# PUF60 Poly(U)-binding-splicing factor PUF60, Equus caballus

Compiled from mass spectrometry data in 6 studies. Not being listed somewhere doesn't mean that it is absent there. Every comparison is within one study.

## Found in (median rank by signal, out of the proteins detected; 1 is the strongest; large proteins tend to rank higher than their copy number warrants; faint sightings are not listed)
myofibroblasts  rank 420 of 3200 (1 study)
superficial digital flexor tendon  rank 1200 of 4600 (1 study)
common digital extensor tendon  rank 1100 of 3800 (1 study)
endometrium  rank 840 of 2000 (1 study)
deep digital flexor tendon  rank 1200 of 3900 (1 study)
articular cartilage  rank 1300 of 3000 (1 study)
right ventricle  rank 1800 of 4600 (1 study)
right atrium  rank 1900 of 3900 (2 studies, 1800 to 1900)
left ventricle  rank 1800 of 3600 (2 studies, 1800 to 1900)
left atrium  rank 1900 of 3800 (2 studies, 1900 to 2000)